## Rv1748 – Uncharacterized protein, Mycobacterium tuberculosis

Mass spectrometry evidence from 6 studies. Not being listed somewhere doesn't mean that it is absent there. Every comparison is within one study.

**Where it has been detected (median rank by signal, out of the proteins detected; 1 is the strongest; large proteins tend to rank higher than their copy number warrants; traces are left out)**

cultured cells; #1300 of 2200 (4 studies, 1000 to 1700)

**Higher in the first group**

acid stress pH 4.5 vs pH 6.5 [cell lysate of Mycobacterium tuberculosis clinical isolate S169 cultures]: 1.6-fold (n=3)
acid stress pH 4.5 vs pH 6.5 [culture filtrate of Mycobacterium tuberculosis clinical isolate S169 cultures]: 2.3-fold (n=3)